Title: MEX67 mRNA export factor MEX67 in Saccharomyces cerevisiae

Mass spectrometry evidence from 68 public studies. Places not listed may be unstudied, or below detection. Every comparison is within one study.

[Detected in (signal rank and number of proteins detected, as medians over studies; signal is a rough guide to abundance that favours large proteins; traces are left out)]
cultured cells | rank 1300 of 3300 (64 studies, middle half 1000 to 1600)
meiotic cells | rank 1200 of 2600 (1 study)

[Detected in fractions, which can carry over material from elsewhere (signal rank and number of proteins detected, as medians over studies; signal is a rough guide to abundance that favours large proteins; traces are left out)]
cultured cells, 6,000 g pellet | rank 390 of 4000 (1 study)
cultured cells, 78,000 g pellet | rank 520 of 2800 (1 study)
cultured cells, 3,000 g pellet | rank 690 of 3900 (1 study)
cultured cells, 1,000 g pellet | rank 730 of 3900 (1 study)
cultured cells, chromatin | rank 950 of 4600 (1 study)
cultured cells, 12,000 g pellet | rank 850 of 3600 (1 study)

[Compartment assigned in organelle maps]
nucleus | yeast cells

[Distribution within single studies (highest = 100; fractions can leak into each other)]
fractions of cultured cells: crude membranes 100, whole 66, carbonate-washed membranes 59, ER membranes, Rtn1 immunoisolation 31
fractions of cultured cells: 6,000 g pellet 100, 3,000 g pellet 62, 1,000 g pellet 52, 78,000 g pellet 42, down to cytosol 15

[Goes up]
nitrogen limitation (C/N 30) vs carbon limitation [Saccharomyces cerevisiae chemostat cultures at dilution rate 0.2 per hour]: 1.4x (n=2)
nitrogen limitation (C/N 50) vs carbon limitation [Saccharomyces cerevisiae chemostat cultures at dilution rate 0.2 per hour]: 1.5x (n=2)
0.45 mM H2O2 (15 min) vs untreated, monosome fraction [sucrose gradient fractions of formaldehyde-crosslinked cytoplasmic extracts from Saccharomyces cerevisiae BY4741 cells]: 2.2x (n=4)
10 mM 3-AT (15 min) vs untreated, monosome fraction [sucrose gradient fractions of formaldehyde-crosslinked cytoplasmic extracts from Saccharomyces cerevisiae BY4741 cells]: 2.1x (n=4)

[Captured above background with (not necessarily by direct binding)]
Prp43-TAP pull-down vs untagged control pull-down [TAP pull-downs from Saccharomyces cerevisiae BY4741 cells grown in YPD]: 3.4x (n=4)

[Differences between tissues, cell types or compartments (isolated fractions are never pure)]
Elo3-isolated ER membranes vs whole cell lysate [Saccharomyces cerevisiae cells expressing Elo3 bait grown in SCD complete medium]: 1.4x lower (n=3)

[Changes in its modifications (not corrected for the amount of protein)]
S129 phosphorylation (Q99257): rapamycin for 1 h vs untreated, in npr1 deletion cells [Saccharomyces cerevisiae cells grown in synthetic dextrose complete medium]: 1.7x lower (n=3)